**Reg-2 Rhythmically expressed gene 2 protein, Drosophila melanogaster**

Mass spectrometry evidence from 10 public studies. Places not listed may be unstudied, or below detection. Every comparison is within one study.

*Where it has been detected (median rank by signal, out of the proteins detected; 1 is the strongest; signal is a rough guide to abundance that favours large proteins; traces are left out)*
* flight muscle	rank 340 of 2200 (1 study)
* prepupa	rank 1700 of 6900 (1 study)
* whole body	rank 1500 of 4900 (2 studies, 1400 to 1500)
* larva	rank 1500 of 5100 (2 studies, 340 to 2700)
* male accessory gland	rank 850 of 1500 (1 study)
* head	rank 1800 of 5300 (3 studies, 1400 to 2400)
* testis	rank 2200 of 5700 (1 study)

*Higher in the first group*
* Drosophila melanogaster prepupae | Lsp2 knockdown vs control | 1.5-fold (n=6)

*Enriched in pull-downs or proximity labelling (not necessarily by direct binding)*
* NeutrAvidin pull-downs of biotinylated proteins from fat body of Drosophila melanogaster larvae 6 h after wing imaginal disc ablation | Golgi Mgat2-TurboID vs cytosolic V5-TurboID labeling | 4-fold (n=3)
* NeutrAvidin pull-downs of biotinylated proteins from fat body of Drosophila melanogaster larvae 6 h after wing imaginal disc ablation | ER BirA*G3-ER vs cytosolic V5-TurboID labeling | 4.4-fold (n=3)
* NeutrAvidin pull-downs of biotinylated proteins from fat body of Drosophila melanogaster larvae 0 h after wing imaginal disc ablation | Golgi Mgat2-TurboID vs cytosolic V5-TurboID labeling | 2.7-fold (n=3)
* NeutrAvidin pull-downs of biotinylated proteins from fat body of Drosophila melanogaster larvae 0 h after wing imaginal disc ablation | ER BirA*G3-ER vs cytosolic V5-TurboID labeling | 4.3-fold (n=3)